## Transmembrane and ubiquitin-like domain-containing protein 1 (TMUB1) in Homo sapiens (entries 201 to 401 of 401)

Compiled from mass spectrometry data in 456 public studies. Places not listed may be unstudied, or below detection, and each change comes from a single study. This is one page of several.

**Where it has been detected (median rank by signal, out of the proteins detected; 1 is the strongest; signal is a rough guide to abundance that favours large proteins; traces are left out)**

- MM6 cells  no. 3800 of 5900 (1 study)
- bone marrow mesenchymal stromal cells  no. 3800 of 5800 (1 study)
- UM-UC-3 cells  no. 3600 of 5200 (1 study)
- hepatic stellate cells  no. 4000 of 6400 (1 study)
- cerebral organoids  no. 4400 of 7700 (2 studies, 3500 to 5200)
- pancreatic stroma  no. 3600 of 5300 (1 study)
- SK-MEL-147 cells  no. 4500 of 8000 (1 study)
- U1 cells (Homo sapiens with Human immunodeficiency virus 1)  no. 4000 of 6400 (1 study)
- induced pluripotent stem cells  no. 4500 of 7900 (9 studies, middle half 3100 to 5100)
- cardiac endothelial cells  no. 4600 of 8400 (1 study)
- A375 cells  no. 4000 of 6400 (4 studies, 2800 to 4400)
- U937 cells  no. 4000 of 6400 (1 study)
- MOLT-4 cells  no. 3900 of 6100 (1 study)
- kidney endothelial cells  no. 4700 of 8500 (1 study)
- Hs 578T cells  no. 3900 of 5800 (1 study)
- VL-17A cells  no. 4000 of 6100 (1 study)
- brain endothelial cells  no. 4700 of 8500 (1 study)
- iPSC-derived macrophages  no. 4900 of 9100 (1 study)
- DKFZ-BT40 cells  no. 3900 of 5600 (1 study)
- LS174T cells  no. 4000 of 6000 (1 study)
- PL-21 cells  no. 3900 of 5700 (1 study)
- QBI-293 cells  no. 4300 of 7000 (1 study)
- 1321N1 cells  no. 5400 of 11000 (1 study)
- SNU-423 cells  no. 4200 of 6600 (1 study)
- OPM-2 cells  no. 4700 of 8100 (1 study)
- SaOS-2 cells  no. 4400 of 7000 (1 study)
- 293T cells  no. 4600 of 7600 (1 study)
- A673 cells  no. 4200 of 6300 (1 study)
- OECM-1 cells  no. 4300 of 6700 (1 study)
- Flp-In T-REx 293 cells  no. 4800 of 8300 (1 study)
- pancreatic neuroendocrine neoplasm  no. 4400 of 7000 (1 study)
- lung  no. 4600 of 7300 (4 studies, 3100 to 5700)
- pericytes (Homo sapiens with Human immunodeficiency virus 1 with Severe acute respiratory syndrome coronavirus 2)  no. 4300 of 6500 (1 study)
- MRC-5 cells (Homo sapiens with Simian adenovirus Y25 with Severe acute respiratory syndrome coronavirus 2)  no. 4100 of 5900 (1 study)
- lung endothelial cells  no. 4900 of 8500 (1 study)
- pericytes (Homo sapiens with Severe acute respiratory syndrome coronavirus 2)  no. 4300 of 6500 (1 study)
- 293T cells (Homo sapiens with Severe acute respiratory syndrome coronavirus 2)  no. 4700 of 7600 (1 study)
- colon goblet cells  no. 4400 of 6800 (1 study)
- mesenchymal stem cells  no. 4700 of 7500 (1 study)
- HaCaT cells  no. 5200 of 9000 (2 studies, 4600 to 5700)
- A-498 cells  no. 4700 of 7400 (1 study)
- mammary xenograft tumor (Homo sapiens with Mus musculus)  no. 4900 of 8100 (1 study)
- lentoid bodies  no. 5100 of 8700 (1 study)
- iPSC-derived cardiac cells  no. 4500 of 6800 (1 study)
- LS180 cells  no. 5700 of 11000 (1 study)
- endothelial colony forming cells  no. 5000 of 8300 (1 study)
- cancer cell lines  no. 4600 of 6900 (2 studies)
- MCF10A cells  no. 4700 of 7300 (4 studies, 2500 to 5600)
- 1BR3-hTERT cells  no. 4800 of 7400 (1 study)
- embryonic stem cells  no. 4800 of 7200 (3 studies, 2600 to 6100)
- HUVEC  no. 5300 of 8900 (2 studies, 4900 to 5700)
- liver sinusoidal endothelial cells  no. 4700 of 6800 (1 study)
- CD34+ hematopoietic stem/progenitor cells  no. 4700 of 7000 (1 study)
- cultured breast cell line  no. 4800 of 6900 (1 study)
- medulloblastoma  no. 5200 of 8200 (1 study)
- prefrontal cortex  no. 5300 of 8500 (1 study)
- foreskin fibroblasts  no. 5400 of 8800 (1 study)
- NCI-H1975 cells  no. 5200 of 7900 (1 study)
- medulloblastoma tumor  no. 5300 of 8300 (1 study)
- BLM cells  no. 5200 of 7700 (1 study)
- LPS141 cells  no. 5300 of 8200 (1 study)
- LM2 cells  no. 5000 of 7100 (1 study)
- cholangiocytes  no. 5100 of 7500 (1 study)
- T-ALL cells  no. 5100 of 7500 (1 study)
- iPSC-derived neural cells  no. 5400 of 8300 (1 study)
- NCI-H660 cells  no. 6000 of 9500 (1 study)
- RC-K8 cells  no. 5500 of 7800 (1 study)
- head and neck squamous cell carcinoma tumor  no. 5900 of 9200 (1 study)
- LNCaP cells  no. 5900 of 8800 (1 study)
- D283 Med cells  no. 6100 of 9600 (1 study)
- trophectoderm-like cells  no. 5900 of 8600 (1 study)
- embryoid bodies  no. 6400 of 9500 (1 study)

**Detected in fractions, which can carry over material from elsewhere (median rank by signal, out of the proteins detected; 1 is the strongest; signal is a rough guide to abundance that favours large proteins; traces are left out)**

- HEK293T cells, REEP5-positive ER membrane vesicles  no. 160 of 3700 (1 study)
- P493-6 cells, membranes  no. 260 of 2700 (1 study)
- MDA-MB-231 cells, membranes  no. 340 of 4300 (1 study)
- HEK293 cells, mitochondria  no. 780 of 7000 (2 studies, 760 to 800)
- HEK293T cells, SEC61b-positive ER membrane vesicles  no. 480 of 1700 (1 study)
- IMR-5 cells, plasma membrane  no. 790 of 4500 (1 study)
- K562 cells, mitochondria insoluble fraction  no. 620 of 2700 (1 study)
- HEK293F cells, microsomes  no. 710 of 3500 (1 study)
- Kelly cells, plasma membrane  no. 760 of 3400 (1 study)
- neuroblastoma xenograft, plasma membrane  no. 900 of 4300 (1 study)
- HEK293T cells, microsomes  no. 1100 of 6400 (1 study)
- K562 cells, mitochondria  no. 830 of 3100 (1 study)
- NLF cells, plasma membrane  no. 980 of 4300 (1 study)
- SHEP21N cells, membranes  no. 860 of 3200 (1 study)
- rhabdomyosarcoma cells, membranes  no. 1100 of 4500 (1 study)
- A549 cells, early endosomes (Homo sapiens with Influenza A virus)  no. 1500 of 7400 (1 study)
- NB-EBC1 cells, plasma membrane  no. 1300 of 5000 (1 study)
- IMR-90 cells, insoluble fraction  no. 1800 of 7300 (1 study)
- A549 cells, late endosomes (Homo sapiens with Influenza A virus)  no. 1900 of 7200 (1 study)

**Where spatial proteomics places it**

- endoplasmic reticulum  Flp-In 293 cells, MRC-5 cells, fibroblasts, U2OS cells, liver, HEK293 cells, SGBS adipocytes, THP-1 cells, A549 cells

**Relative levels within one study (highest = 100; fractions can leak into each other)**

- BT-549 cells 100, HCC1569 cells 85, HCC70 cells 83, HCC1954 cells 76, down to LCC2 cells 49
- hepatocytes 100, Kupffer cells 29, hepatic stellate cells 17, liver sinusoidal endothelial cells 12
- SH-4 cells 100, SK-MEL-3 cells 72, G-361 cells 47, RPMI-7951 cells 41, down to A375 cells 17
- TT cells 100, SU.86.86 cells 49, COR-L24 cells 19, KYSE-270 cells 17
- PNT2 cells membranes 100, Caco-2 cells membranes 44, SK-BR-3 cells membranes 37
- adipocytes 100, white adipose tissue 63, stromal vascular fraction 30
- SNU-387 cells 100, PLC/PRF/5 cells 92, Huh7 cells 44, Hep3B cells 44, down to HepG2 cells 14
- K562 cells 100, NCI-H2030 cells 48, SK-MEL-2 cells 42, MCF7 cells 41, down to BLM cells 14
- SNU-387 cells 100, PLC/PRF/5 cells 92, Huh7 cells 44, Hep3B cells 43, down to HepG2 cells 14
- K562 cells 100, MOLM-16 cells 35, NOMO-1 cells 17
- fractions of HEK293T cells: REEP5-positive ER membrane vesicles 100, microsomes 8, whole 3
- fractions of HEK293T cells: SEC61b-positive ER membrane vesicles 100, microsomes 18, whole 8

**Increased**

- 22Rv1 prostate cancer cells vs benign RWPE-1 cells, both in MEM, in human 22Rv1 prostate cancer cells vs human RWPE-1 benign prostate epithelial cells: 3.3× (n=3)
- 3D culture vs 2D adherent culture, control shGFP cells, in human A673 Ewing sarcoma cells: 1.4× (n=3)
- osteogenic induction for 14 days vs growth medium (day 0), mock control cells, in human ASC/TERT1 adipose-derived mesenchymal stem cells carrying an empty vector: 3.3× (n=3)
- paraquat (100 µM, 24 h) vs untreated, in primary human brain microvascular endothelial cells: quantified only in paraquat (n=3)
- BT-549 triple-negative breast cancer cells vs non-tumorigenic MCF-10A cells, in human BT-549 breast cancer cells vs human MCF-10A breast epithelial cells: 3.4× (n=9)
- FBL knockdown vs scrambled control, 96 h, in cultured human cells: 1.3× (n=3)
- BRG1 knockout after 8 months vs early time point, in human HCT116 colorectal cancer cells: 1.4× (n=2)
- CB039 (24 h) vs DMSO, in human HCT-116 colon cancer cells: 1.6× (n=4)
- CB093 (24 h) vs DMSO, in human HCT-116 colon cancer cells: 2.5× (n=4)
- MG132 vs DMSO in cysteine-free medium, in human HEK293T cells: 1.7× (n=4)
- 14 days on 2D polystyrene vs day 0, in CD34-positive hematopoietic stem cells from mobilized peripheral blood of healthy donors, expanded in vitro: 1.6× (n=4)
- Torin2 (24 h) vs DMSO, in human HMC3 microglial cells: 1.7× (n=3)
- MERS-CoV infection (24 h) vs mock, in human Huh7 hepatoma cells: 1.5× (n=3)
- Inflachromene (5 days) vs untreated, in proliferative early-passage human IMR90 lung fibroblasts: 1.9× (n=3)
- ATG12 knockout vs wild type, in human H9 embryonic stem cell-derived induced neurons at day 20 of differentiation: 1.3× (n=4)
- HSV-1 (MOI 1, 5 days) vs mock infection, in human iPSC-derived (KOLF2.1J) neurons differentiated for 21 days: 1.7× (n=3)
- day 4 of differentiation vs day 0 iPSCs, in human Ff-I01 iPSCs differentiated into hepatocyte-like cells in 2D culture: 4× (n=2)
- day 7 of differentiation vs day 0 iPSCs, in human Ff-I01 iPSCs differentiated into hepatocyte-like cells in 2D culture: 6.1× (n=3)
- day 9 of differentiation vs day 0 iPSCs, in human Ff-I01 iPSCs differentiated into hepatocyte-like cells in 2D culture: 3.9× (n=3)
- day 11 of differentiation vs day 0 iPSCs, in human Ff-I01 iPSCs differentiated into hepatocyte-like cells in 2D culture: 3.8× (n=3); this study has 3 more such comparisons
- CTL019 CAR-T cells (3 days) vs no CAR-T cells, non-targeting control, in human JeKo-1 mantle cell lymphoma cells with CRISPR activation: 2.4× (n=3)
- CDS2 knockout vs control sgRNA, in human K562 leukemia cells: 1.5× (n=4)
- ATP6V1E1 knockdown vs non-targeting control, in lysosomes isolated by Lyso-IP from human K562 CRISPRi cells (total lysosomal extract): 3.2× (n=3)
- doxycycline-induced expanded PABPN1 (Ala16) vs vehicle, in cytosolic fraction of human MB135 myoblasts with inducible PABPN1 Ala16: 1.6× (n=3)
- long-term estrogen-deprived (LTED) vs parental, both serum-starved and unstimulated, in human MCF7 breast cancer cells: 2.2× (n=3)
- tamoxifen-resistant (TAMR) vs parental, both serum-starved and unstimulated, in human MCF7 breast cancer cells: 1.5× (n=3)
- long-term estrogen-deprived (LTED) cells in their own estrogen-free medium vs parental cells in normal medium, in human MCF7 breast cancer cells: 1.6× (n=3)
- MDA-MB-231 triple-negative breast cancer cells vs non-tumorigenic MCF-10A cells, in human MDA-MB-231 breast cancer cells vs human MCF-10A breast epithelial cells: 3.7× (n=9)
- doxycycline-induced CDS2 knockout vs DMSO vehicle, in human OMM2.5 uveal melanoma cells expressing Cas9 with a doxycycline-inducible CDS2 sgRNA: 1.5× (n=3)
- JWJ-01-306 (5 days) vs DMSO, in human pancreatic ductal adenocarcinoma cells: 2× (n=3)
- day 59 duct-like organoids vs day 13 pancreatic progenitors, in pancreatic cells differentiated in vitro from human embryonic stem cell line HUES8: 1.3× (n=3)
- 500 nM brequinar (7 days) vs DMSO, in human PaTu-8902 pancreatic cancer cells: 1.3× (n=3)
- 5 uM brequinar (7 days) vs DMSO, in human PaTu-8902 pancreatic cancer cells: 1.5× (n=3)
- long-term zinc treatment vs untreated, in human PC-3 prostate cancer cells: 2× (n=3)
- PC3 prostate cancer cells vs benign RWPE-1 cells, both in MEM, in human PC3 prostate cancer cells vs human RWPE-1 benign prostate epithelial cells: 2.8× (n=3)
- 10 µM TBBPA vs DMSO (8 days), in in vitro differentiated human SGBS adipocytes: 1.5× (n=4)
- 10 µM TBBPS vs DMSO (8 days), in in vitro differentiated human SGBS adipocytes: 1.9× (n=4)
- differentiated vs undifferentiated, wild type, in human SH-SY5Y neuroblastoma cells: 2.1× (n=3)
- retinoic acid in 10% FBS for 6 days vs undifferentiated, in human SH-SY5Y neuroblastoma cells: 3.2× (n=3)
- retinoic acid then retinoic acid plus TPA in 10% FBS for 6 days vs undifferentiated, in human SH-SY5Y neuroblastoma cells: 2.9× (n=3)
- differentiation for 10 days vs undifferentiated, wild type, in human SH-SY5Y neuroblastoma cells: 1.5× (n=3)
- EZH2 inhibitor vs DMSO, in human SU-DHL-6 diffuse large B cell lymphoma cells: 1.5× (n=4)
- CPSF6 knockdown vs non-silencing control, both at 39 °C, in human U-2 OS osteosarcoma cells: quantified only in CPSF6 KD 39 °C (n=4)
- reconditioning with whole blood vs decellularized, in tissue-engineered human veins: 1.4× (n=15)

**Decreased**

- PeS-9 (4 µM, 48 h) vs DMSO vehicle, in human 22Rv1 prostate cancer cells: 1.7× (n=3)
- Torin vs DMSO, in cultured human cells (FamC set): 1.7× (n=4)
- 30 days of differentiation vs undifferentiated stem cells, in human neocortex-derived neuroepithelial stem cell cultures: 3.6× (n=3)
- 60 days of differentiation vs undifferentiated stem cells, in human neocortex-derived neuroepithelial stem cell cultures: 5.1× (n=3)
- 90 days of differentiation vs undifferentiated stem cells, in human neocortex-derived neuroepithelial stem cell cultures: 2.8× (n=3)
- 120 days of differentiation vs undifferentiated stem cells, in human neocortex-derived neuroepithelial stem cell cultures: 2× (n=2)
- rosiglitazone vs solvent control, in adipocytes differentiated in culture from stromal vascular fraction cells of human subcutaneous adipose tissue: 1.9× (n=7)
- 25 µM mitragynine (24 h) vs DMSO vehicle, in human HT-29 colorectal adenocarcinoma cells: 1.8× (n=5)
- day 4 vs day 0 of neuronal differentiation, in H9 human embryonic stem cells differentiating into induced neurons by NGN2 induction: 1.5× (n=2)
- day 6 vs day 0 of neuronal differentiation, in H9 human embryonic stem cells differentiating into induced neurons by NGN2 induction: 1.9× (n=2)
- day 10 vs day 0 of neuronal differentiation, in H9 human embryonic stem cells differentiating into induced neurons by NGN2 induction: 1.4× (n=2)
- day 12 vs day 0 of neuronal differentiation, in H9 human embryonic stem cells differentiating into induced neurons by NGN2 induction: 1.6× (n=2)
- 100 nM CG-428 (2 h) vs DMSO, in human KM-12 colorectal cancer cells: 2.5× (n=3)
- 100 nM JWJ-378 (6 h) vs DMSO, in human KM-12 colorectal cancer cells: 3.4× (n=3)
- CL1-5 cell line vs CL1-0 cell line, in membrane proteins from human lung adenocarcinoma cell lines: 1.6× (n=3)

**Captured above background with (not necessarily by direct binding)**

- p62 pull-down vs IgG control, untreated cells, in anti-p62 immunoprecipitates from human A549 cells vs IgG control immunoprecipitates from human A549 cells: quantified only in p62 IP untreated (n=4)
- TXNDC15-GFP pull-down vs control IP, in GFP pull-downs from human cultured epithelial cells: quantified only in TXNDC15-GFP IP (n=2)
- x-alk-IAA probe with UV vs DMSO vehicle, in neutravidin pull-downs of clicked probe-labeled proteins from human epithelial cancer cells: quantified only in x-alk-IAA UV (n=4)
- x-alk-IAA probe with UV vs without UV, in neutravidin pull-downs of clicked probe-labeled proteins from human epithelial cancer cells: quantified only in x-alk-IAA UV (n=4)
- CD47 pull-down vs control vector, in anti-HA pull-downs from human glioblastoma cells: 2.8× (n=3)
- E273T envelope pull-down vs control pull-down, in anti-FLAG pull-downs from human HaCaT keratinocytes expressing FLAG-tagged dengue virus envelope protein: quantified only in HaCaT E273T (n=3)
- FLAG-SFXN4 pull-down vs control pull-down, in anti-FLAG pull-downs from human HEK293 cells: 2.1× (n=3)
- SLC4A3 pull-down vs GFP alone, in StrepTactin pull-downs from doxycycline-induced human HEK 293 cells overexpressing a Strep-HA-tagged bait: quantified only in SLC4A3 (n=2)
- BirA*-PHF21A pull-down vs BirA*-NLS, in streptavidin pull-downs from human HEK293T cells transiently expressing BirA* fusion proteins: quantified only in PHF21A bait (n=3)
- GPER1-APEX2 proximity labelling vs APEX2-NES control, in streptavidin pull-downs of biotinylated proteins from human HEK293T cells transiently expressing APEX2 fusion proteins: 5.4× (n=3)
- GPER1-APEX2 with estradiol vs APEX2-NES control, in streptavidin pull-downs of biotinylated proteins from human HEK293T cells transiently expressing APEX2 fusion proteins: 4.6× (n=3)
- PLD3-FLAG pull-down vs untagged PLD3 control, in anti-FLAG pull-downs from human HEK293T cells co-expressing PLD3 and FICD: 16× (n=3)
- TOMM22-FLAG pull-down vs empty vector pull-down, in anti-FLAG pull-downs from mitochondria of human HEK293T cells: 3.2× (n=4)
- TOMM22-FLAG pull-down vs empty vector pull-down, both after tBu-PhoX crosslinking, in anti-FLAG pull-downs from mitochondria of human HEK293T cells: 2.9× (n=5)
- ER-tag anti-HA IP vs control-tag IP, in human HEK293T cells expressing EMC3-mScarlet epitope-tag constructs: quantified only in ER IP (n=3)
- StcE E447D pull-down vs unenriched lysate, in StcE E447D mucin pull-downs from human K562 leukemia cell lysate vs human K562 leukemia cell lysate: 9× (n=3)
- OB-b3 probe (1 µM) vs null probe (20 µM), in biotin-azide Neutravidin pull-downs of photo-crosslinked probe-labelled proteins from human SJSA-1 cells: quantified only in OB-b3 probe (n=4)

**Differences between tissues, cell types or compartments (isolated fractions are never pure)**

- primary adipocytes vs stromal vascular fraction, in Homo sapiens: 3.3× higher (n=7)
- membrane/organelle fraction vs cytosol, resting cells, in Homo sapiens CD4+ T cells: 3.2× higher (n=3)
- isolated cerebral vessels vs bulk cortical tissue, in cortical brain tissue of healthy adult humans: 4× higher (n=4)
- FOXJ1-positive vs FOXJ1-negative epithelium, in laser-microdissected epithelial cells from human fallopian tube lesions and high-grade serous carcinoma: 1.8× lower (n=25)
- nuclear vs cytoplasmic fraction, mock-infected, in Homo sapiens foreskin fibroblasts: 5× higher (n=3)
- microsomes vs cell lysate, in human HEK293T cells expressing cleavable epitope-tagged REEP5: 3× higher (n=3)
- microsomes vs cell lysate, in human HEK293T cells expressing cleavable epitope-tagged SEC61b: 2.1× higher (n=3)
- hepatic stellate cells vs hepatocytes, in Homo sapiens: 5.6× lower (n=3)
- HepG2 cells vs PH5CH hepatocytes, in Homo sapiens: 2.9× lower (n=3)
- KURAMOCHI vs NIHOVCAR3 cells, in Homo sapiens: 2.6× higher (n=6)
- liver sinusoidal endothelial cells vs hepatocytes, in Homo sapiens: 8.6× lower (n=3)
- PC3 vs 22RV1 cells, both vehicle controls in full medium, in Homo sapiens: 3.8× lower (n=2)
- whole adipose tissue vs stromal vascular fraction, in Homo sapiens: 2.2× higher (n=7)

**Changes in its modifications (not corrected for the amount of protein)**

- S127 phosphorylation (Q9BVT8): 30 min anti-IgM stimulation vs unstimulated, both with DMSO solvent, in human BL-2 Burkitt lymphoma cells: 1.8× higher (n=2)
- S73 phosphorylation (Q9BVT8): kinase-dead DYRK1A(K188R)-SFB vs wild-type DYRK1A-SFB overexpression, in human RPE-1 retinal pigment epithelial cells: 1.8× higher (n=4)
- S98 phosphorylation (Q9BVT8): 10% serum (10 min) vs untreated, in human cardiac myocytes (HCM) in culture: 6.9× higher (n=4)
- S98 phosphorylation (Q9BVT8): 10% serum (10 min) vs untreated, in human DLD-1 cells: 1.7× higher (n=4)
- S98 phosphorylation (Q9BVT8): 10% serum (10 min) vs untreated, in human ML-1 cells: 1.8× higher (n=4)
- T71 phosphorylation (Q9BVT8): 10% serum (10 min) vs untreated, in human cardiac myocytes (HCM) in culture: 1.9× lower (n=4)
- T71 phosphorylation (Q9BVT8): Prostetin (250 nM, 1 h) vs DMSO, both stimulated with bFGF, in human D425 medulloblastoma cells: 1.4× higher (n=3)
- T71 phosphorylation (Q9BVT8): okadaic acid vs untreated, in human retinal pigment epithelial cells: 1.5× higher (n=3)